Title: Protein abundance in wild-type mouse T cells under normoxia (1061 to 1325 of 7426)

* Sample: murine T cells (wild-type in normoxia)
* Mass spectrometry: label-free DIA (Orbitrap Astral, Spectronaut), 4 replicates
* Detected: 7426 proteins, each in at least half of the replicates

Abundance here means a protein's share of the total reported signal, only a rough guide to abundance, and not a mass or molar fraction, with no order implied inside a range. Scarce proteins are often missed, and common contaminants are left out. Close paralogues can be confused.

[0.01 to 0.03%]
Abcf2 (ATP-binding cassette sub-family F member 2) [Q99LE6]; Acaa1a (3-ketoacyl-CoA thiolase A, peroxisomal) [Q921H8]; Acaa2 (3-ketoacyl-CoA thiolase, mitochondrial) [Q8BWT1]; Acsl5 (Long-chain-fatty-acid--CoA ligase 5) [Q8JZR0]; Actl6a (Actin-like protein 6A) [Q9Z2N8]; Adk (Adenosine kinase) [P55264]; Adprh (ADP-ribosylhydrolase ARH1) [P54923]; Akr1a1 (Aldo-keto reductase family 1 member A1) [Q9JII6]; Ankrd44 (Serine/threonine-protein phosphatase 6 regulatory ankyrin repeat subunit B) [B2RXR6]; Ap1g1 (AP-1 complex subunit gamma-1) [P22892].
Arhgap1 (Rho GTPase-activating protein 1) [Q5FWK3]; Arhgap45 (Rho GTPase-activating protein 45) [Q3TBD2]; Arhgef6 (Rho guanine nucleotide exchange factor 6) [Q8K4I3]; Arl1 (ADP-ribosylation factor-like protein 1) [P61211]; Arpc5l (Actin-related protein 2/3 complex subunit 5-like protein) [Q9D898]; Arrb1 (Beta-arrestin-1) [Q8BWG8]; Atl3 (Atlastin-3) [Q91YH5]; Atp1b3 (Sodium/potassium-transporting ATPase subunit beta-3) [P97370]; Atp5mf (ATP synthase F(0) complex subunit f, mitochondrial) [P56135]; Atp6v1b2 (V-type proton ATPase subunit B, brain isoform) [P62814].
Atp6v1g1 (V-type proton ATPase subunit G 1) [Q9CR51]; Bag6 (Large proline-rich protein BAG6) [Q9Z1R2]; Baz1b (Tyrosine-protein kinase BAZ1B) [Q9Z277]; Bcl11b (B-cell lymphoma/leukemia 11B) [Q99PV8]; Bcl2 (Apoptosis regulator Bcl-2) [P10417]; Bdh1 (D-beta-hydroxybutyrate dehydrogenase, mitochondrial) [Q80XN0]; Blvra (Biliverdin reductase A) [Q9CY64]; Bop1 (Ribosome biogenesis protein BOP1) [P97452]; Bud31 (Protein BUD31 homolog) [Q6PGH1]; Bysl (Bystin) [O54825].
Camk4 (Calcium/calmodulin-dependent protein kinase type IV) [P08414]; Capn1 (Calpain-1 catalytic subunit) [O35350]; Cars1 (Cysteine--tRNA ligase, cytoplasmic) [Q9ER72]; Cast (Calpastatin) [P51125]; Cbfb (Core-binding factor subunit beta) [Q08024]; Ccar1 (Cell division cycle and apoptosis regulator protein 1) [Q8CH18]; Ccar2 (Cell cycle and apoptosis regulator protein 2) [Q8VDP4]; Cd3g (T-cell surface glycoprotein CD3 gamma chain) [P11942]; Cd48 (CD48 antigen) [P18181]; Cd8b (T-cell surface glycoprotein CD8 beta chain) [P10300].
Cdc5l (Cell division cycle 5-like protein) [Q6A068]; Cdk6 (Cyclin-dependent kinase 6) [Q64261]; Cfdp1 (Craniofacial development protein 1) [O88271]; Chchd3 (MICOS complex subunit Mic19) [Q9CRB9]; Cherp (Calcium homeostasis endoplasmic reticulum protein) [Q8CGZ0]; Chordc1 (Cysteine and histidine-rich domain-containing protein 1) [Q9D1P4]; Ciapin1 (Anamorsin) [Q8WTY4]; Cisd1 (CDGSH iron-sulfur domain-containing protein 1) [Q91WS0]; Ckap5 (Cytoskeleton-associated protein 5) [A2AGT5]; Clns1a (Methylosome subunit pICln) [Q61189].
Cmas (N-acylneuraminate cytidylyltransferase) [Q99KK2]; Cnot1 (CCR4-NOT transcription complex subunit 1) [Q6ZQ08]; Cops3 (COP9 signalosome complex subunit 3) [O88543]; Cops5 (COP9 signalosome complex subunit 5) [O35864]; Coro7 (Coronin-7) [Q9D2V7]; Cpne3 (Copine-3) [Q8BT60]; Csnk2b (Casein kinase II subunit beta) [P67871]; Cstf2 (Cleavage stimulation factor subunit 2) [Q8BIQ5]; Ctnnbl1 (Beta-catenin-like protein 1) [Q9CWL8]; Ctsb (Cathepsin B) [P10605].
Ctsz (Cathepsin Z) [Q9WUU7]; Cyb5r3 (NADH-cytochrome b5 reductase 3) [Q9DCN2]; Cyc1 (Cytochrome c1, heme protein, mitochondrial) [Q9D0M3]; Cyfip2 (Cytoplasmic FMR1-interacting protein 2) [Q5SQX6]; Ddx18 (ATP-dependent RNA helicase DDX18) [Q8K363]; Ddx47 (Probable ATP-dependent RNA helicase DDX47) [Q9CWX9]; Dlat (Dihydrolipoyllysine-residue acetyltransferase component of pyruvate dehydrogenase complex, mitochondrial) [Q8BMF4]; Dld (Dihydrolipoyl dehydrogenase, mitochondrial) [O08749]; Dlst (Dihydrolipoyllysine-residue succinyltransferase component of 2-oxoglutarate dehydrogenase complex, mitochondrial) [Q9D2G2]; Dnajc2 (DnaJ homolog subfamily C member 2) [P54103].
Dnm2 (Dynamin-2) [P39054]; Dync1li1 (Cytoplasmic dynein 1 light intermediate chain 1) [Q8R1Q8]; Dynlrb1 (Dynein light chain roadblock-type 1) [P62627]; Ecpas (Proteasome adapter and scaffold protein ECM29) [Q6PDI5]; Eef1e1 (Eukaryotic translation elongation factor 1 epsilon-1) [Q9D1M4]; Eif4ebp1 (Eukaryotic translation initiation factor 4E-binding protein 1) [Q60876]; Emb (Embigin) [P21995]; Fam98b (Protein FAM98B) [Q80VD1]; Far1 (Fatty acyl-CoA reductase 1) [Q922J9]; Fip1l1 (Pre-mRNA 3'-end-processing factor FIP1) [Q9D824].
Fkbp8 (Peptidyl-prolyl cis-trans isomerase FKBP8) [O35465]; Flii (Protein flightless-1 homolog) [Q9JJ28]; Fmnl2 (Formin-like protein 2) [A2APV2]; Frg1 (Protein FRG1) [P97376]; Gatad2b (Transcriptional repressor p66-beta) [Q8VHR5]; Gbp7 (Guanylate-binding protein 7) [Q91Z40]; Gcn1 (Stalled ribosome sensor GCN1) [E9PVA8]; Gimap9 (GTPase IMAP family member 9) [G3X987]; Gps1 (COP9 signalosome complex subunit 1) [Q99LD4]; Gtpbp4 (GTP-binding protein 4) [Q99ME9].
Gusb (Beta-glucuronidase) [P12265]; Gvin1 (Interferon-induced very large GTPase 1) [Q80SU7]; Gzmc (Granzyme C) [P08882]; H1-0 (Histone H1.0) [P10922]; H2bc21 (Histone H2B type 2-E) [Q64524]; H3-5/H3-3a (Histone H3.3C) [P02301]; Hadh (Hydroxyacyl-coenzyme A dehydrogenase, mitochondrial) [Q61425]; Hat1 (Histone acetyltransferase type B catalytic subunit) [Q8BY71]; Hexb (Beta-hexosaminidase subunit beta) [P20060]; Hmgcl (Hydroxymethylglutaryl-CoA lyase, mitochondrial) [P38060].
Hmox2 (Heme oxygenase 2) [O70252]; Hnrnpll (Heterogeneous nuclear ribonucleoprotein L-like) [Q921F4]; Hsd17b12 (Very-long-chain 3-oxoacyl-CoA reductase) [O70503]; Hspa14 (Heat shock 70 kDa protein 14) [Q99M31]; Hspbp1 (Hsp70-binding protein 1) [Q99P31]; Ik (Protein Red) [Q9Z1M8]; Il16 (Pro-interleukin-16) [O54824]; Ilf3 (Interleukin enhancer-binding factor 3) [Q9Z1X4]; Ilkap (Integrin-linked kinase-associated serine/threonine phosphatase 2C) [Q8R0F6]; Immt (MICOS complex subunit Mic60) [Q8CAQ8].
Impdh1 (Inosine-5'-monophosphate dehydrogenase 1) [P50096]; Kif2a (Kinesin-like protein KIF2A) [P28740]; Kif5b (Kinesin-1 heavy chain) [Q61768]; Lman1 (Protein ERGIC-53) [Q9D0F3]; Lrpprc (Leucine-rich PPR motif-containing protein, mitochondrial) [Q6PB66]; Lsm14a (Protein LSM14 homolog A) [Q8K2F8]; Lsm7 (U6 snRNA-associated Sm-like protein LSm7) [Q9CQQ8]; Lss (Lanosterol synthase) [Q8BLN5]; Luc7l3 (Luc7-like protein 3) [Q5SUF2]; M6pr (Cation-dependent mannose-6-phosphate receptor) [P24668].
Map2k1 (Dual specificity mitogen-activated protein kinase kinase 1) [P31938]; Map4k1 (Mitogen-activated protein kinase kinase kinase kinase 1) [P70218]; Mapkapk5 (MAP kinase-activated protein kinase 5) [O54992]; Mcts1 (Malignant T-cell-amplified sequence 1) [Q9DB27]; Metap2 (Methionine aminopeptidase 2) [O08663]; Mical1 ([F-actin]-monooxygenase MICAL1) [Q8VDP3]; Mix23 (Protein MIX23) [Q8R3Q6]; Mob1b (MOB kinase activator 1B) [Q8BPB0]; Mogs (Mannosyl-oligosaccharide glucosidase) [Q80UM7]; Mov10 (Putative helicase MOV-10) [P23249].
Mrpl12 (Large ribosomal subunit protein bL12m) [Q9DB15]; Mrto4 (mRNA turnover protein 4 homolog) [Q9D0I8]; Msh2 (DNA mismatch repair protein Msh2) [P43247]; Msmo1 (Methylsterol monooxygenase 1) [Q9CRA4]; Mta3 (Metastasis-associated protein MTA3) [Q924K8]; Mtch2 (Mitochondrial carrier homolog 2) [Q791V5]; Mvd (Diphosphomevalonate decarboxylase) [Q99JF5]; Naa10 (N-alpha-acetyltransferase 10) [Q9QY36]; Nat10 (RNA cytidine acetyltransferase) [Q8K224]; Ncaph (Condensin complex subunit 2) [Q8C156].
Ncbp1 (Nuclear cap-binding protein subunit 1) [Q3UYV9]; Ndufs1 (NADH-ubiquinone oxidoreductase 75 kDa subunit, mitochondrial) [Q91VD9]; Nhp2 (H/ACA ribonucleoprotein complex subunit 2) [Q9CRB2]; Nop16 (Nucleolar protein 16) [Q9CPT5]; Npepps (Puromycin-sensitive aminopeptidase) [Q11011]; Nsf (Vesicle-fusing ATPase) [P46460]; Nudcd2 (NudC domain-containing protein 2) [Q9CQ48]; Numa1 (Nuclear mitotic apparatus protein 1) [E9Q7G0]; Nup214 (Nuclear pore complex protein Nup214) [Q80U93]; Nup50 (Nuclear pore complex protein Nup50) [Q9JIH2].
Nup62 (Nuclear pore glycoprotein p62) [Q63850]; Nxf1 (Nuclear RNA export factor 1) [Q99JX7]; Ogdh (2-oxoglutarate dehydrogenase complex component E1) [Q60597]; Ogt (UDP-N-acetylglucosamine--peptide N-acetylglucosaminyltransferase 110 kDa subunit) [Q8CGY8]; Pafah1b2 (Platelet-activating factor acetylhydrolase IB subunit alpha2) [Q61206]; Pdcd11 (Protein RRP5 homolog) [Q6NS46]; Pdha1 (Pyruvate dehydrogenase E1 component subunit alpha, somatic form, mitochondrial) [P35486]; Pfdn5 (Prefoldin subunit 5) [Q9WU28]; Pgrmc1 (Membrane-associated progesterone receptor component 1) [O55022]; Pgrmc2 (Membrane-associated progesterone receptor component 2) [Q80UU9].
Phf6 (PHD finger protein 6) [Q9D4J7]; Pitpnb (Phosphatidylinositol transfer protein beta isoform) [P53811]; Pkn1 (Serine/threonine-protein kinase N1) [P70268]; Pld3 (5'-3' exonuclease PLD3) [O35405]; Plp2 (Proteolipid protein 2) [Q9R1Q7]; Pmvk (Phosphomevalonate kinase) [Q9D1G2]; Polr2a (DNA-directed RNA polymerase II subunit RPB1) [P08775]; Polr2b (DNA-directed RNA polymerase II subunit RPB2) [Q8CFI7]; Por (NADPH--cytochrome P450 reductase) [P37040]; Ppif (Peptidyl-prolyl cis-trans isomerase F, mitochondrial) [Q99KR7].
Ppp1r14b (Protein phosphatase 1 regulatory subunit 14B) [Q62084]; Ppp1r18 (Phostensin) [Q8BQ30]; Ppp1r7 (Protein phosphatase 1 regulatory subunit 7) [Q3UM45]; Ppp2ca (Serine/threonine-protein phosphatase 2A catalytic subunit alpha isoform) [P63330]; Ppp6r1 (Serine/threonine-protein phosphatase 6 regulatory subunit 1) [Q7TSI3]; Pqbp1 (Polyglutamine-binding protein 1) [Q91VJ5]; Prkaca (cAMP-dependent protein kinase catalytic subunit alpha) [P05132]; Prpf31 (U4/U6 small nuclear ribonucleoprotein Prp31) [Q8CCF0]; Prpf38a (Pre-mRNA-splicing factor 38A) [Q4FK66]; Prpf6 (Pre-mRNA-processing factor 6) [Q91YR7].
Prrc2c (Protein PRRC2C) [Q3TLH4]; Psmd5 (26S proteasome non-ATPase regulatory subunit 5) [Q8BJY1]; Psmd9 (26S proteasome non-ATPase regulatory subunit 9) [Q9CR00]; Psph (Phosphoserine phosphatase) [Q99LS3]; Pstpip1 (Proline-serine-threonine phosphatase-interacting protein 1) [P97814]; Ptpa (Serine/threonine-protein phosphatase 2A activator) [P58389]; Ptpn1 (Tyrosine-protein phosphatase non-receptor type 1) [P35821]; Pygl (Glycogen phosphorylase, liver form) [Q9ET01]; Rab10 (Ras-related protein Rab-10) [P61027]; Rab1b (Ras-related protein Rab-1B) [Q9D1G1].
Rab21 (Ras-related protein Rab-21) [P35282]; Rab6b (Ras-related protein Rab-6B) [P61294]; Rab8b (Ras-related protein Rab-8B) [P61028]; Rad21 (Double-strand-break repair protein rad21 homolog) [Q61550]; Rae1 (mRNA export factor) [Q8C570]; Ranbp3 (Ran-binding protein 3) [Q9CT10]; Rasal3 (RAS protein activator like-3) [Q8C2K5]; Rbm17 (Splicing factor 45) [Q8JZX4]; Rbm22 (Pre-mRNA-splicing factor RBM22) [Q8BHS3]; Rbx1 (E3 ubiquitin-protein ligase RBX1) [P62878].
Rdh11 (Retinol dehydrogenase 11) [Q9QYF1]; Reep5 (Receptor expression-enhancing protein 5) [Q60870]; Rer1 (Protein RER1) [Q9CQU3]; Rexo2 (Oligoribonuclease, mitochondrial) [Q9D8S4]; Rfc2 (Replication factor C subunit 2) [Q9WUK4]; Rfc3 (Replication factor C subunit 3) [Q8R323]; Rfc4 (Replication factor C subunit 4) [Q99J62]; Rfc5 (Replication factor C subunit 5) [Q9D0F6]; Rnmt (mRNA cap guanine-N(7) methyltransferase) [Q9D0L8]; Rrbp1 (Ribosome-binding protein 1) [Q99PL5].
Rrp12 (RRP12-like protein) [Q6P5B0]; Rtn3 (Reticulon-3) [Q9ES97]; Runx2 (Runt-related transcription factor 2) [Q08775]; Runx3 (Runt-related transcription factor 3) [Q64131]; Sacm1l (Phosphatidylinositol-3-phosphatase SAC1) [Q9EP69]; Sart1 (U4/U6.U5 tri-snRNP-associated protein 1) [Q9Z315]; Scp2 (Sterol carrier protein 2) [P32020]; Sdf4 (45 kDa calcium-binding protein) [Q61112]; Sec23b (Protein transport protein Sec23B) [Q9D662]; Sec31a (Protein transport protein Sec31A) [Q3UPL0].
Sephs1 (Selenide, water dikinase 1) [Q8BH69]; Serpinb6 (Serpin B6) [Q60854]; Sf3b5 (Splicing factor 3B subunit 5) [Q923D4]; Sf3b6 (Splicing factor 3B subunit 6) [P59708]; Sfxn1 (Sideroflexin-1) [Q99JR1]; Slc2a1 (Solute carrier family 2, facilitated glucose transporter member 1) [P17809]; Slc7a5 (Large neutral amino acids transporter small subunit 1) [Q9Z127]; Smarca4 (SWI/SNF-related matrix-associated actin-dependent regulator of chromatin subfamily A member 4) [Q3TKT4]; Snrpb2 (U2 small nuclear ribonucleoprotein B'') [Q9CQI7]; Snx2 (Sorting nexin-2) [Q9CWK8].
Snx3 (Sorting nexin-3) [O70492]; Snx5 (Sorting nexin-5) [Q9D8U8]; Sod2 (Superoxide dismutase [Mn], mitochondrial) [P09671]; Spcs1 (Signal peptidase complex subunit 1) [Q9D958]; Spn (Leukosialin) [P15702]; Srp54 (Signal recognition particle subunit SRP54) [P14576]; Srp68 (Signal recognition particle subunit SRP68) [Q8BMA6]; Srprb (Signal recognition particle receptor subunit beta) [P47758]; Srsf9 (Serine/arginine-rich splicing factor 9) [Q9D0B0]; Stat5b (Signal transducer and activator of transcription 5B) [P42232].
Stk10 (Serine/threonine-protein kinase 10) [O55098]; Stk26 (Serine/threonine-protein kinase 26) [Q99JT2]; Stoml2 (Stomatin-like protein 2, mitochondrial) [Q99JB2]; Sucla2 (Succinate--CoA ligase [ADP-forming] subunit beta, mitochondrial) [Q9Z2I9]; Tbcb (Tubulin-folding cofactor B) [Q9D1E6]; Tbl3 (Transducin beta-like protein 3) [Q8C4J7]; Tgtp2/Tgtp1 (T-cell-specific guanine nucleotide triphosphate-binding protein 2) [Q3T9E4]; Thop1 (Thimet oligopeptidase) [Q8C1A5]; Thumpd1 (THUMP domain-containing protein 1) [Q99J36]; Timm8b (Mitochondrial import inner membrane translocase subunit Tim8 B) [P62077].
Tm9sf2 (Transmembrane 9 superfamily member 2) [P58021]; Tma7 (Translation machinery-associated protein 7) [Q8K003]; Tnfrsf18 (Tumor necrosis factor receptor superfamily member 18) [O35714]; Tomm70 (Mitochondrial import receptor subunit TOM70) [Q9CZW5]; Tra2a (Transformer-2 protein homolog alpha) [Q6PFR5]; Tubb4a (Tubulin beta-4A chain) [Q9D6F9]; Txndc5 (Thioredoxin domain-containing protein 5) [Q91W90]; U2af1l4 (Splicing factor U2AF 26 kDa subunit) [Q8BGJ9]; Usp39 (Ubiquitin carboxyl-terminal hydrolase 39) [Q3TIX9]; Utp15 (U3 small nucleolar RNA-associated protein 15 homolog) [Q8C7V3].
Vbp1 (Prefoldin subunit 3) [P61759]; Vps25 (Vacuolar protein-sorting-associated protein 25) [Q9CQ80]; Vps29 (Vacuolar protein sorting-associated protein 29) [Q9QZ88]; Vps4b (Vacuolar protein sorting-associated protein 4B) [P46467]; Xpnpep1 (Xaa-Pro aminopeptidase 1) [Q6P1B1].